Title: E3 ubiquitin-protein ligase TTC3 (Ttc3) in Rattus norvegicus [D3ZSP7]

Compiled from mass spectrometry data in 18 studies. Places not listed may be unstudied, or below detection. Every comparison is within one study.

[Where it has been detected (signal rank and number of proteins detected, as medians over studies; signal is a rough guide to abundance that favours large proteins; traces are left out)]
heart primordium [#3000 of 7200 (1 study)]
lateral septum [#2200 of 3800 (1 study)]
hippocampus [#3700 of 8500 (2 studies, 3500 to 3900)]
INS-1 cells [#2900 of 5000 (1 study)]
cortical neurons [#2800 of 4700 (1 study)]
medial amygdala [#3000 of 4500 (1 study)]
cultured neuronal cells [#3700 of 6300 (1 study)]
spinal cord [#3600 of 5700 (2 studies, 2800 to 4400)]
frontal cortex [#3400 of 4800 (1 study)]
neurointermediate lobe of pituitary [#4300 of 7400 (2 studies, 4000 to 4700)]
primitive heart tube [#4300 of 7100 (1 study)]
heart [#4500 of 6700 (1 study)]
INS-1E cells [#6600 of 10000 (1 study)]

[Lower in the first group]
frontal cortex of 40-week-old rats; spontaneously hypertensive vs Wistar Kyoto rats, both 40 weeks old: 1.6-fold (n=4)
rat INS-1E insulinoma cells; thapsigargin 200 nM (16 h) vs untreated: 1.3-fold (n=2)
rat INS-1E insulinoma cells; thapsigargin 200 nM (24 h) vs untreated: 1.4-fold (n=2)
spinal cord of adult Sprague-Dawley rats; cryoapplication spinal cord injury site vs intact (15 h): 2.6-fold (n=2)

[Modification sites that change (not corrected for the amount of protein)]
S1029 phosphorylation (D3ZSP7): differentiated rat L6 myotubes; thapsigargin vs untreated: 1.9-fold higher (n=4)